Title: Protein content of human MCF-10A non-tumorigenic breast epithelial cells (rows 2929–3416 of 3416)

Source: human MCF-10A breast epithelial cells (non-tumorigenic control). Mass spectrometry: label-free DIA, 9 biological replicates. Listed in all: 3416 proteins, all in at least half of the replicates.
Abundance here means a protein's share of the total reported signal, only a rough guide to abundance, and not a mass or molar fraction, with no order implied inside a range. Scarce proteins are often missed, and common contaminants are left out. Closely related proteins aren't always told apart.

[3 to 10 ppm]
AAMDC
ACBD5
ACSL5
ACTA2/ACTC1
ACTR10
AFAP1L2
AGL
AIFM2
AK6
AKAP13
ALDH2
ALG9
AMPD2
ANK1
ANKRD28
ANLN
ANTXR2
AQR
ARAF
ARFIP2
ARHGAP12
ARHGAP17
ARHGAP29
ARHGAP45
ARHGEF7
ARID1A
ARMC6
ASAP1
ASPSCR1
ATAD3B
AXL
BCAR1
BCAS2
BCL2L1
BRD4
C4A/C4B
CBS
CCDC134
CCDC9
CCDC9B
CCNB1
CD74
CDA
CEP55
CIP2A
CKB
CLCC1
CLGN
CLIC3
CLMP
CLU
CMTR1
CNOT9
CNTNAP1
COL15A1
COL5A2
CPPED1
CPSF1
CRYZL1
CUEDC2
CYBRD1
DAB2
DAG1
DDR2
DHX16
DIAPH3
DLGAP4
DNAJC21
DOHH
ECE1
EFEMP1
ELOVL5
EPHA4
EPHB2
EPN1
ESAM
F3
FAM107B
FBLN2
FKBP11
FMNL1
FRG1
FRMD6
FSD1
FSTL1
FUT8
FYCO1
GABARAPL2
GAMT
GBP2
GCLM
GET4
GFPT2
GGACT
GLRX
GNAI1
GNL3L
GPC6
GPRC5A
GRB10
GRB2
GRIPAP1
GSTM1
GSTM3
GYS1
HECTD1
HELZ2
HSD17B11
HYI
ICAM1
IFIT1
IFIT3
IKBKB
IPO11
IQGAP2
IQGAP3
IRAK1
ISOC1
ISY1
ITGB5
ITM2B
JAK1
JMJD6
JUN
KANK2
KIF13B
KIF23
KIFC1
KIRREL1
KMT2A
L1CAM
L3HYPDH
LOXL2
MAD1L1
MALT1
MAN1B1
MAN2A1
MAP4K4
MAP7D3
MCAM
MDC1
MED1
MELTF
MICAL2
MID1
MLPH
MORF4L1
MPRIP
MTAP
MX1
MYO1E
NBN
NCAM2
NCDN
NCOA4
NCOR1
NDC80
NECTIN2
NEK7
NEK9
NES
NF2
NFATC2
NFATC4
NFKBIB
NFX1
NHERF2
NMNAT1
NR3C1
NT5DC3
NUF2
NUMBL
OCRL
OSBPL9
OTUD4
P3H3
PARD6B
PCM1
PDE1C
PHC2
PHF3
PHYHD1
PI4K2A
PIP4K2A
PJA2
PKN1
PKN2
PLA2G4A
PLCG1
PLPP2
PLXNA1
PODXL
POGLUT3
PPIG
PPP1R10
PPP6R1
PPWD1
PRUNE2
PSMB10
PTDSS2
PTPRJ
PTPRK
PYCARD
Uncharacterized protein FLJ45252 (Q6ZSR9)
QNG1
QSOX2
RAB11FIP5
RAB31
RAB8B
RABEPK
RACGAP1
RAPH1
RB1CC1
RBPJ
RFC1
RFX5
RIOK1
RIOK2
ROR1
RPRD1A
RRAGA
RTF2
RTL8C
SDF4
SECTM1
SERPINB9
SERPINE1
SGTB
SIL1
SIRT1
SKIC3
SLC37A2
SLC4A1AP
SMG9
SMNDC1
SMTN
SMURF2
SNTB1
SNX17
SPAG5
SPANXB1
SPECC1
SPECC1L
SPON2
STAM
STBD1
STK38
STXBP1
SUGP2
SUMF1
SYNC
TACC3
TBC1D10A
TBC1D13
TBC1D23
TCEAL3
TGFB1I1
THBS2
THUMPD3
TLN2
TMEM263
TMEM59
TNC
TNFAIP2
TNIP1
TNS3
TP53
TP53RK
TRIM56
TRIP11
TRMT1L
TRPS1
TSC22D2
TSPYL5
TUT7
TXNDC9
UACA
UBE2C
UBE2T
UBR7
UCK2
UCKL1
UTP3
VPS51
VPS53
VRK1
WDR11
XAB2
YY1
ZDHHC5
ZFYVE1
ZNF512
ZW10

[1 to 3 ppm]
AATF
ABHD12
ACAP2
AFAP1
AGAP3
AGTPBP1
AKAP8L
ANKHD1
ANKZF1
ARFGEF2
ARFGEF3
ARHGAP21
ARHGAP35
ARMCX3
ATG5
AURKA
AVEN
BAG5
BAZ2A
BCAM
BIN3
BPGM
C11orf68
C19orf53
CAMK4
CARHSP1
CASK
CBL
CBLL1
CCN2
CDH2
CDKN2A
CDS2
CENPV
CEP41
CERT1
CGAS
CHEK1
CLIC6
CNOT2
CNOT3
COL1A1
COL3A1
CORO1A
CPNE2
CSPG4
DCLK1
DHFR
DLGAP5
DNMBP
DPCD
DTX3L
EDC3
EDIL3
EHMT1
EIF2B3
ELMO2
EML3
ENPP1
EPB41L1
ERCC6L
ERF
ESRP2
EXOSC3
FBP1
FNBP1
FUNDC2
FZD7
GAK
GALK1
GALNT6
GBP1
GEMIN4
GHDC
GNE
GPATCH8
GPRIN1
GTF3C5
HOMER3
HRH1
IFI35
IFIT2
IFIT5
IRF2BPL
ITCH
KIF11
KIF2C
KIF4A
LAMB2
LOX
LRP10
LRRFIP2
LSM14B
MAEA
MAGED2
MARK2
MDK
MFN2
MFSD1
MICAL1
MOSPD1
MPI
NCAM1
NCBP3
NCS1
NELFA
NEMF
NEU1
NFIB
NIBAN1
NKRF
NOTCH2
NRP1
NUB1
NUBP1
OSMR
P3H4
PACS1
PAK4
PCID2
PDLIM3
PHACTR4
PIP4K2B
PLAT
PLEKHA5
PLEKHF1
PLPP3
POGZ
POP4
PRAG1
PRC1
PRKCA
PRKCI
PRPSAP2
RAB23
RAB27A
RASAL2
RBM47
RCN3
REPIN1
RIGI
RNF40
RP2
RSF1
RTF1
S100A3
SAAL1
SEMA7A
SIN3A
SIRT5
SLC12A4
SLC4A7
SMAD1
SMARCA1
SMARCD1
SNAPIN
SNUPN
SNX18
SORT1
SPARC
SPC24
STAU2
STK3
STMN3
STX10
TACC1
TAX1BP1
TCEAL4
THBS3
THY1
TJAP1
TK1
TMF1
TRAFD1
TRIP12
TSC2
TWSG1
TYMS
UAP1L1
UBE2L6
UBL7
UGGT2
UNC13D
USP19
USP47
UTP6
WDR48
WIZ
XIAP
ZC2HC1A
ZC3HAV1L
ZC3HC1
ZCCHC8
ZFP91
ZMYM3